Pseudomonas putida KT2440 isoprenol-producing strain: CRISPRi knockdown of PP_0751 and PP_4191 versus control strain

Pseudomonas putida KT2440 carrying an engineered isoprenol pathway was given a CRISPR interference array, which uses dead Cas9 to block transcription of the target genes. Here the guides target PP_0751, encoding malate:quinone oxidoreductase (mqo1), and PP_4191, encoding a subunit of succinate dehydrogenase, the enzyme that links the TCA cycle to the respiratory chain. It is compared with the control strain of the same screening round.

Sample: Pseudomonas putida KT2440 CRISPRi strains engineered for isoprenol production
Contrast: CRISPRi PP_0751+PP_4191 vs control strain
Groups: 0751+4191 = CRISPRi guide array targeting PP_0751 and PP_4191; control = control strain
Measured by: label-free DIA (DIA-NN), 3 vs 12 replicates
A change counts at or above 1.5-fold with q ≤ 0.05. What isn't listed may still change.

Of 1712 proteins tested, 56 were higher and 156 lower in “0751+4191” than in “control”.

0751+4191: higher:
C4-dicarboxylate transport protein (dctA) [Q88NL9]: 11x, 3/3 agree, q=0.0007; NAD+-dependent succinate semialdehyde dehydrogenase (sad-II) [Q88I50]: 5.6x, 3/3 agree, q=0.002; Arginine/agmatine antiporter (PP_0544) [Q88QF0]: 3.8x, 3/3 agree, q=0.003; RecBCD enzyme subunit RecD (recD) [Q88DZ6]: 3.6x, 2/2 agree, q=0.03; Acetolactate synthase (PP_1157) [Q877U6]: 3x, 3/3 agree, q=6e-09; OsmY-related protein (PP_4707) [Q88DW1]: 2.8x, 3/3 agree, q=0.001; High-affinity branched-chain amino acid transport ATP-binding protein (livF-II) [Q88DG2]: 2.7x, 3/3 agree, q=0.02; Activator of Hsp90 ATPase homologue 1-like C-terminal domain-containing protein (PP_4554) [Q88EB2]: 2.6x, 3/3 agree, q=0.003; Membrane protein (PP_4652) [Q88E16]: 2.5x, 3/3 agree, q=0.04; OmpA family protein (PP_1502) [Q88MR7]: 2.4x, 3/3 agree, q=2e-06; Acetylornithine deacetylase (argE) [Q88CJ5]: 2.3x, 3/3 agree, q=0.02.
Alpha-ketoglutarate permease (kgtP) [Q88N16]: 2.3x, 3/3 agree, q=0.005; DUF4398 domain-containing protein (PP_1503) [Q88MR6]: 2.3x, 3/3 agree, q=0.0002; Probable malate:quinone oxidoreductase 2 (mqo2) [Q88NF9]: 2.3x, 3/3 agree, q=9e-07; Acetoacetyl-coenzyme A synthetase (aacs) [Q88IC8]: 2.2x, 3/3 agree, q=0.01; Methionine biosynthesis protein MetW (metW) [Q88CT2]: 2.2x, 3/3 agree, q=0.008; Ethanolamine ammonia-lyase small subunit (eutC) [Q88QF2]: 2.1x, 3/3 agree, q=0.02; Cadmium translocating P-type ATPase (cadA-II) [Q88QA8]: 2.1x, 2/2 agree, q=0.01; Glutarate-semialdehyde dehydrogenase (davD) [Q88RC0]: 2.1x, 3/3 agree, q=9e-10; Two component heavy metal response regulator (czcR-I) [Q88RV0]: 2x, 2/2 agree, q=0.03; Transcriptional regulator (Arc domain-containing) (PP_4470) [Q88EJ2]: 2x, 3/3 agree, q=0.03; Peptidase, TldD/PmbA family (PP_4949) [Q88D78]: 2x, 2/2 agree, q=0.01.
Hydrolase, isochorismatase family (PP_2233) [Q88KQ7]: 2x, 3/3 agree, q=0.0008; Transcriptional dual regulator / CysB-O-acetyl-L-serine (cysB) [Q88KG3]: 2x, 3/3 agree, q=7e-07; Thiolase family protein (PP_0582) [Q88QB2]: 2x, 3/3 agree, q=0.009; Lipoprotein (PP_5661) [A0A140FWL3]: 1.9x, 3/3 agree, q=0.05; Phosphatase NudJ (nudJ) [Q88FS0]: 1.9x, 3/3 agree, q=0.007; Branched-chain amino acid ABC transporter, periplasmic amino acid-binding protein (BraC-like) (PP_4867) [Q88DF8]: 1.9x, 3/3 agree, q=3e-05; Surface adhesion protein (PP_0168) [Q88RG2]: 1.9x, 3/3 agree, q=0.05; 3-deoxy-D-manno-octulosonic acid transferase (waaA) [Q88D99]: 1.9x, 3/3 agree, q=0.04; Choline / betaine / carnitine ABC transporter-substrate binding protein (cbcX) [Q88R38]: 1.9x, 3/3 agree, q=0.001; Chaperone-associated ATPase (PP_3316) [Q88HN7]: 1.8x, 3/3 agree, q=0.02; Uncharacterized protein (PP_4115) [Q88FI1]: 1.7x, 3/3 agree, q=0.05.
Alpha-1,4 glucan phosphorylase (glgP) [Q88CY8]: 1.7x, 3/3 agree, q=0.0004; Outer membrane protein H1 (oprH) [Q88NM2]: 1.7x, 3/3 agree, q=0.0007; Pyruvate carboxylase subunit A (pycA) [Q88C36]: 1.6x, 3/3 agree, q=0.0001; Protease HtpX (htpX) [Q88LQ8]: 1.6x, 3/3 agree, q=0.03; Ethanolamine ammonia-lyase large subunit (eutB) [Q88QF1]: 1.6x, 3/3 agree, q=0.04; Pyruvate carboxylase subunit B (pycB) [Q88C37]: 1.6x, 3/3 agree, q=0.0001; ATP-dependent RNA helicase RhlB (rhlB) [Q88NB7]: 1.6x, 3/3 agree, q=0.01; Oxidoreductase, iron-sulfur-binding (PP_5212) [Q88CG9]: 1.6x, 3/3 agree, q=0.02; Positive alginate biosynthesis regulatory protein (algR) [Q88RE6]: 1.6x, 3/3 agree, q=0.0004; Methionine ABC transporter, periplasmic binding protein (metQ) [Q88RL7]: 1.6x, 3/3 agree, q=0.04; Membrane fusion protein (MFP) family protein (PP_0166) [Q88RG4]: 1.6x, 3/3 agree, q=0.04.
NAD(P)-binding oxidoreductase with NAD(P)-binding Rossmann-fold domain (PP_3547) [Q88H18]: 1.6x, 3/3 agree, q=0.03; Lon protease (lon-I) [Q88MX5]: 1.6x, 3/3 agree, q=2e-06; ornithine decarboxylase (speC) [Q88PI6]: 1.5x, 3/3 agree, q=0.0001; Aminotransferase (tyrB) [Q88LG1]: 1.5x, 3/3 agree, q=5e-07; Stress-induced peroxiredoxin, lipoyl-dependent peroxidase (osmC) [Q88RP0]: 1.5x, 3/3 agree, q=0.05; Sulfurtransferase (rhdA) [Q88DC0]: 1.5x, 3/3 agree, q=0.003; 5-aminovalerate aminotransferase DavT (davT) [Q88RB9]: 1.5x, 3/3 agree, q=1e-06; Putative 4-hydroxy-4-methyl-2-oxoglutarate aldolase (PP_2084) [Q88L51]: 1.5x, 3/3 agree, q=0.002; ABC transporter, periplasmic binding protein (PP_1726) [Q88M48]: 1.5x, 3/3 agree, q=0.01; H-NS family protein MvaT (PP_3765) [Q88GF9]: 1.5x, 3/3 agree, q=0.003; Lipoprotein releasing system, permease protein (lolE) [Q88KY3]: 1.5x, 3/3 agree, q=0.05.
Lipoprotein (PP_1519) [Q88MQ1]: 1.5x, 3/3 agree, q=0.03.

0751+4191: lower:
Quinoprotein alcohol dehydrogenase PedE (pedE) [Q88JH5]: 29x, 3/3 agree, q=5e-07; Aldehyde dehydrogenase (aldB-II) [Q88JG9]: 14x, 3/3 agree, q=7e-07; Multidrug efflux transport system-membrane fusion protein (emrA) [Q88H16]: 12x, 2/2 agree, q=3e-09; Cytochrome c oxidase subunit, cbb3-type (ccoO-II) [Q88F43]: 8.7x, 3/3 agree, q=0.001; Type IV / VI secretion system DotU domain-containing protein (PP_3092) [Q88IA7]: 8x, 2/2 agree, q=0.03; Secreted protein (PP_5458) [A0A140FW08]: 7.4x, 2/2 agree, q=0.0005; fumarylacetoacetase (hmgB) [Q88E48]: 7x, 2/2 agree, q=6e-11; Lipid/polyisoprenoid-binding YceI-like domain-containing protein (PP_0891) [Q88PF9]: 6.2x, 2/2 agree, q=0.04; YheO domain-containing protein (PP_3192) [Q88I10]: 5.4x, 3/3 agree, q=7e-05; Maleylacetoacetate isomerase (hmgC) [Q88E49]: 5.3x, 3/3 agree, q=0.0001.
DUF6602 domain-containing protein (PP_3707) [Q88GL4]: 5.2x, 3/3 agree, q=0.0003; D-amino acid dehydrogenase 2 (dadA2) [Q88CB1]: 5.1x, 2/2 agree, q=8e-05; Dipeptidase (PP_0203) [Q88RC9]: 5x, 3/3 agree, q=0.008; Isocitrate lyase (aceA) [Q88FI0]: 5x, 3/3 agree, q=1e-05; Quinate dehydrogenase (Quinone) (quiA) [Q88GZ6]: 4.8x, 2/2 agree, q=0.04; Acetyltransferase, GNAT family (PP_4018) [Q88FR5]: 4.8x, 2/2 agree, q=0.0001; Phosphate-specific transport system accessory protein PhoU (phoU) [Q88C58]: 4.7x, 3/3 agree, q=0.0002; Prolyl oligopeptidase family protein (PP_0375) [Q88QV9]: 4.7x, 3/3 agree, q=3e-05; Glutathione S-transferase family protein (PP_2474) [Q88K19]: 4.3x, 3/3 agree, q=0.003; HTH-type transcriptional regulator HexR (hexR) [Q88P32]: 4.2x, 3/3 agree, q=0.01.
ATP-dependent DNA helicase RecQ (recQ) [Q88EE9]: 3.8x, 3/3 agree, q=0.0004; Glycine dehydrogenase (decarboxylating) 1 (gcvP1) [Q88P65]: 3.8x, 2/2 agree, q=6e-06; Cold-shock protein (PP_1209) [Q88NJ8]: 3.8x, 3/3 agree, q=0.004; ImcF-like family protein (PP_3091) [Q88IA8]: 3.7x, 3/3 agree, q=0.001; ATP-grasp fold RimK-type domain-containing protein (PP_3706) [Q88GL5]: 3.7x, 3/3 agree, q=0.0004; 3-oxoadipate enol-lactonase 2 (pcaD) [Q88N36]: 3.6x, 3/3 agree, q=0.0005; Chromosome partitioning protein ParA (PP_0693) [Q88Q05]: 3.6x, 3/3 agree, q=0.01; Polysaccharide exported protein (PP_3126) [Q88I75]: 3.5x, 3/3 agree, q=0.03; S-ureidoglycine aminohydrolase (allE) [Q88H35]: 3.5x, 3/3 agree, q=0.001; Choline/carnitine/betaine transporter BetTC (betT-III) [Q88FX0]: 3.5x, 3/3 agree, q=0.0002.
Gp5/Type VI secretion system Vgr protein OB-fold domain-containing protein (PP_3106) [Q88I93]: 3.4x, 3/3 agree, q=0.01; dTDP-4-dehydrorhamnose 3,5-epimerase (rfbC) [Q88LZ4]: 3.3x, 3/3 agree, q=0.01; Copper resistance protein A (copA-II) [Q88C03]: 3.3x, 2/2 agree, q=0.02; Outer membrane efflux protein (PP_4923) [Q88DA4]: 3.3x, 3/3 agree, q=0.03; Methyl-accepting chemotaxis transducer (PP_3950) [Q88FX6]: 3.3x, 3/3 agree, q=0.03; Pyrroline-5-carboxylate reductase (proC) [Q88GE6]: 3.2x, 3/3 agree, q=0.004; Anti-sigma F factor antagonist (PP_4364) [Q88ET9]: 3.2x, 2/2 agree, q=0.004; Iron-sulfur cluster-binding protein (PP_4259) [Q88F40]: 3.1x, 3/3 agree, q=0.03; Cold shock protein CapB (capB) [Q88NV5]: 3x, 3/3 agree, q=0.0003; Pyrroloquinoline-quinone synthase (pqqC) [Q88QV6]: 3x, 3/3 agree, q=4e-07.
tRNA-dihydrouridine(20/20a) synthase (dusA) [Q88KX0]: 3x, 3/3 agree, q=0.006; 3-hydroxyisobutyrate dehydrogenase (mmsB) [Q88E02]: 3x, 3/3 agree, q=7e-06; Bifunctional enzyme: sugar-phosphatase/mannitol-1-phosphate 5-dehydrogenase (PP_2052) [Q88L83]: 3x, 3/3 agree, q=0.0008; NADH dehydrogenase (ndh) [Q88Q70]: 2.9x, 3/3 agree, q=0.002; Allantoinase (puuE) [Q88F13]: 2.9x, 3/3 agree, q=6e-05; Diguanylate cyclase (PP_4959) [Q88D68]: 2.8x, 3/3 agree, q=0.001; 4-hydroxyphenylpyruvate dioxygenase (hpd) [Q88HC7]: 2.7x, 3/3 agree, q=7e-09; Bleomycin resistance protein (PP_3509) [Q88H56]: 2.7x, 3/3 agree, q=7e-05; 3-dehydroquinate dehydratase 1 (aroQ1) [Q88QD4]: 2.7x, 3/3 agree, q=0.02; Glutamate dehydrogenase (gdhA) [Q88Q23]: 2.7x, 3/3 agree, q=4e-05.
3-hydroxyisobutyryl-CoA hydrolase (PP_3491) [Q88H70]: 2.6x, 3/3 agree, q=0.01; Regulator of nucleotide diphosphokinase (rnk) [Q88CF8]: 2.6x, 3/3 agree, q=0.03; Protein phosphatase CheZ (cheZ) [Q88EW3]: 2.6x, 3/3 agree, q=0.0007; Aminopyrimidine aminohydrolase (PP_3186) [Q88I16]: 2.6x, 3/3 agree, q=0.004; Multidrug efflux MFS membrane fusion protein (PP_1272) [Q88NE0]: 2.6x, 3/3 agree, q=0.001; Uncharacterized protein (PP_5641) [A0A140FWJ4]: 2.5x, 3/3 agree, q=0.004; Glycine cleavage system H protein 1 (gcvH1) [Q88P64]: 2.5x, 2/2 agree, q=0.02; CheV-like chemotaxis protein (PP_2128) [Q88L09]: 2.5x, 3/3 agree, q=0.0004; 2-oxo-4-hydroxy-4-carboxy-5-ureidoimidazoline decarboxylase (pucL) [Q88F12]: 2.5x, 3/3 agree, q=0.04; ProQ/FinO domain-containing protein (PP_2182) [Q88KV7]: 2.5x, 3/3 agree, q=0.0005.
Probable malate:quinone oxidoreductase 1 (mqo1) [Q88PU7]: 2.5x, 3/3 agree, q=5e-07; DUF1456 family protein (PP_1190) [Q88NL7]: 2.4x, 3/3 agree, q=0.02; Beta-ketothiolase BktB (bktB) [Q88GH0]: 2.4x, 3/3 agree, q=0.0002; PasA protein (PP_2140) [Q88KZ8]: 2.4x, 3/3 agree, q=0.03; Glycosyl transferase (PP_4943) [Q88D84]: 2.4x, 3/3 agree, q=0.02; HTH-type transcriptional regulator MetR (metR-I) [Q88NZ0]: 2.4x, 3/3 agree, q=0.004; JmjC domain-containing protein (PP_4017) [Q88FR6]: 2.3x, 3/3 agree, q=0.0003; Cell shape-determining protein MreC (mreC) [Q88PB6]: 2.3x, 3/3 agree, q=0.007; DUF1795 domain-containing protein (PP_3107) [Q88I92]: 2.3x, 3/3 agree, q=0.02; Phosphofructokinase (fruK) [Q88PQ4]: 2.3x, 3/3 agree, q=0.004.
Peptidyl-tRNA hydrolase (pth) [Q88PX8]: 2.2x, 3/3 agree, q=0.0003; ABC transporter, ATP-binding protein (PP_1078) [Q88NX5]: 2.2x, 3/3 agree, q=0.0005; Aerotaxis receptor (PP_2111) [Q88L25]: 2.2x, 3/3 agree, q=0.0003; Ribonucleoside-diphosphate reductase subunit beta (nrdB) [Q88NN0]: 2.2x, 3/3 agree, q=0.0004; Peptidase M14 carboxypeptidase A domain-containing protein (PP_2364) [Q88KC6]: 2.2x, 3/3 agree, q=0.0007; Iron-chelator utilization protein (PP_1056) [Q88NZ7]: 2.2x, 3/3 agree, q=0.0005; DNA-binding response regulator (gltR-II) [Q88P41]: 2.2x, 3/3 agree, q=0.0005; NADPH-dependent curcumin/dihydrocurcumin reductase (curA) [Q88K17]: 2.2x, 3/3 agree, q=0.02; histidine kinase (PP_2356) [Q88KD4]: 2.1x, 3/3 agree, q=0.005; Riboflavin synthase (ribE) [Q88QH8]: 2.1x, 3/3 agree, q=0.04.
Glycerol kinase (glpK) [Q88NX8]: 2.1x, 3/3 agree, q=3e-05; HTH-type transcriptional regulator PtxS (ptxS) [Q88HH7]: 2.1x, 3/3 agree, q=0.0004; Acyl-CoA thioesterase II (PP_2308) [Q88KI2]: 2.1x, 3/3 agree, q=0.02; DNA-binding protein HU-alpha (hupA) [Q88C70]: 2x, 3/3 agree, q=0.03; Iron-sulfur cluster assembly scaffold protein IscU (iscU) [Q88PK7]: 2x, 3/3 agree, q=0.01; Small heat shock protein IbpA (ibpA) [Q88LF1]: 2x, 3/3 agree, q=2e-05; Urease subunit alpha (ureC) [Q88J04]: 2x, 3/3 agree, q=0.004; Alkyl hydroperoxide reductase C (ahpC) [Q88K52]: 2x, 3/3 agree, q=7e-05; Alkylphosphonate utilization protein (yjdM) [Q88Q12]: 2x, 3/3 agree, q=0.04; methylmalonate-semialdehyde dehydrogenase (CoA acylating) (mmsA-II) [Q88E01]: 2x, 3/3 agree, q=2e-05.
Phosphonate dehydrogenase (ptxD) [Q88HI1]: 2x, 3/3 agree, q=0.0001; Omega-amino acid--pyruvate aminotransferase (PP_0596) [Q88Q98]: 2x, 3/3 agree, q=0.0001; histidine kinase (PP_3761) [Q88GG3]: 2x, 3/3 agree, q=0.01; Ketoglutaramate omega-amidase (PP_0859) [Q88PJ1]: 2x, 3/3 agree, q=0.02; ATP-dependent RNA helicase DeaD (deaD) [Q88LR1]: 2x, 3/3 agree, q=0.0002; Dihydrolipoyllysine-residue succinyltransferase component of 2-oxoglutarate dehydrogenase complex (sucB) [Q88FB0]: 2x, 3/3 agree, q=9e-10; Fe/S biogenesis protein NfuA (nfuA) [Q88KB2]: 1.9x, 3/3 agree, q=0.008; Glyceraldehyde-3-phosphate dehydrogenase (gapA) [Q88P44]: 1.9x, 3/3 agree, q=7e-07; Epimerase (kguE) [Q88HH8]: 1.9x, 3/3 agree, q=0.0005; NAD(P)-linked reductase (tas) [Q88N98]: 1.9x, 3/3 agree, q=0.005.
Uncharacterized protein (PP_5643) [A0A140FWJ5]: 1.9x, 3/3 agree, q=0.03; Glutathione S-transferase family protein (PP_2536) [Q88JW1]: 1.9x, 3/3 agree, q=0.02; oxoglutarate dehydrogenase (succinyl-transferring) (sucA) [Q88FA9]: 1.9x, 3/3 agree, q=6e-08; Queuine tRNA-ribosyltransferase (tgt) [Q88PL7]: 1.9x, 3/3 agree, q=0.0005; tRNA modification GTPase MnmE (mnmE) [P0A175]: 1.9x, 3/3 agree, q=0.008; Carbohydrate-selective porin (oprB-I) [Q88P34]: 1.8x, 3/3 agree, q=7e-05; Mannose/glucose ABC transporter-ATP binding subunit (gtsD) [Q88P35]: 1.8x, 3/3 agree, q=6e-05; Citrate synthase (prpC) [Q88KF5]: 1.8x, 3/3 agree, q=0.0003; Flavin reductase like domain-containing protein (PP_1398) [Q88N18]: 1.8x, 2/2 agree, q=0.02; Glutathione S-transferase family protein (PP_1821) [Q88LV6]: 1.8x, 3/3 agree, q=0.004.
Xenobiotic reductase B (xenB) [Q88PD0]: 1.8x, 3/3 agree, q=0.03; cytochrome-c oxidase (ccoN-II) [Q88F44]: 1.8x, 2/2 agree, q=0.04; Nucleic acid cold-shock chaperone (cspA-II) [Q88K29]: 1.8x, 3/3 agree, q=0.007; Succinate dehydrogenase iron-sulfur subunit (sdhB) [Q88FA8]: 1.8x, 3/3 agree, q=4e-07; Uncharacterized protein (PP_1795) [Q88LY1]: 1.8x, 3/3 agree, q=0.02; Peptidyl-prolyl cis-trans isomerase C (Rotamase C) (ppiC-II) [Q88IC0]: 1.8x, 3/3 agree, q=0.03; Catabolite repressor-activator, DNA-binding transcriptional dual regulator (cra) [Q88PQ6]: 1.8x, 3/3 agree, q=2e-05; Dihydrolipoyl dehydrogenase (lpdG) [Q88FB1]: 1.7x, 3/3 agree, q=7e-07; Methyl-accepting chemotaxis transducer (PP_0584) [Q88QB0]: 1.7x, 3/3 agree, q=0.0006; Quinoprotein glucose dehydrogenase (gcd) [Q88MX4]: 1.7x, 3/3 agree, q=0.0003.
Large ribosomal subunit protein bL27 (rpmA) [Q88Q09]: 1.7x, 3/3 agree, q=0.03; Succinate dehydrogenase flavoprotein subunit (sdhA) [Q88FA7]: 1.7x, 3/3 agree, q=9e-07; 2-ketogluconokinase (kguK) [Q88HH9]: 1.7x, 3/3 agree, q=0.002; DNA mismatch repair protein MutL (mutL) [Q88DD1]: 1.7x, 3/3 agree, q=0.02; Apea-like HEPN domain-containing protein (PP_2292) [Q88KJ8]: 1.7x, 3/3 agree, q=0.008; Guanine deaminase (guaD) [Q88F18]: 1.7x, 3/3 agree, q=0.002; ATPase AAA-type core domain-containing protein (PP_0640) [Q88Q58]: 1.7x, 3/3 agree, q=0.03; Dihydrolipoamide acetyltransferase component of pyruvate dehydrogenase complex (bkdB) [Q88EQ0]: 1.6x, 3/3 agree, q=0.01; Ribosome-binding factor A (rbfA) [Q88DV8]: 1.6x, 3/3 agree, q=0.0008; Carboxynorspermidine/carboxyspermidine decarboxylase (nspC) [Q88IS0]: 1.6x, 3/3 agree, q=0.001.
Ketol-acid reductoisomerase (NADP(+)) (ilvC) [Q88DZ0]: 1.6x, 3/3 agree, q=2e-06; DNA repair protein RecN (recN) [Q88DU0]: 1.6x, 3/3 agree, q=0.03; 4-guanidinobutyraldehyde dehydrogenase (kauB) [Q88CA3]: 1.6x, 3/3 agree, q=0.006; Large ribosomal subunit protein bL25 (rplY) [Q88PX7]: 1.6x, 3/3 agree, q=0.005; Imelysin-like domain-containing protein (PP_0913) [Q88PD7]: 1.6x, 3/3 agree, q=0.008; Aldehyde dehydrogenase (aldB-I) [Q88QE9]: 1.6x, 3/3 agree, q=0.005; Arginine/ornithine transport ATP-binding protein AotP (aotP) [Q88R51]: 1.5x, 3/3 agree, q=0.02; Translation-related protein (yhiI) [Q88CH5]: 1.5x, 3/3 agree, q=0.02; ATP-dependent RNA helicase RhlE (rhlE) [Q88D48]: 1.5x, 3/3 agree, q=2e-05; Cold shock-like protein CspD (cspD) [Q88FS3]: 1.5x, 3/3 agree, q=0.004.
Mannose/glucose ABC transporter, permease protein (gtsB) [Q88P37]: 1.5x, 3/3 agree, q=0.01; Response regulator/TPR domain protein (PP_0768) [Q88PT0]: 1.5x, 3/3 agree, q=0.04; Transcriptional regulator (PP_0017) [Q88RW2]: 1.5x, 3/3 agree, q=0.008; Succinate--CoA ligase [ADP-forming] subunit beta (sucC) [Q88FB2]: 1.5x, 3/3 agree, q=1e-06.

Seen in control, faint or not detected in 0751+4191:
Heme utilization protein (PP_1399) [Q88N17]: 12/12 replicates; Outer membrane ferric siderophore receptor (PP_3155) [Q88I46]: 10/12 replicates; ABC efflux transporter, ATP-binding protein (PP_2668) [Q88JI1]: 12/12 replicates; GntR family transcriptional regulator (PP_2333) [Q88KF7]: 11/12 replicates; Glycerol metabolism activator (agmR) [Q88JI4]: 11/12 replicates; Outer-membrane lipoprotein LolB (lolB) [Q88PX4]: 10/12 replicates; Rhodanese domain-containing protein (PP_2666) [Q88JI3]: 12/12 replicates; XRE family transcriptional regulator (PP_2232) [Q88KQ8]: 10/12 replicates; Ribosomal RNA small subunit methyltransferase J (rsmJ) [Q88MQ7]: 12/12 replicates; Peptidyl-prolyl cis-trans isomerase (PP_4313) [Q88EY7]: 11/12 replicates; Tricarboxylate-specific outer membrane porin (opdH) [Q88MZ9]: 11/12 replicates; Hydrolase (PP_2678) [Q88JH1]: 10/12 replicates.

The C4-dicarboxylate transporter dctA rises about elevenfold, consistent with a block at succinate oxidation, and succinate semialdehyde dehydrogenase sad-II is also higher. mqo1, isocitrate lyase and the alcohol-oxidation enzymes pedE and aldB-II are reduced. Fewer proteins were detected in the knockdown samples, so some proteins called not detected in the knockdown may simply have fallen below detection.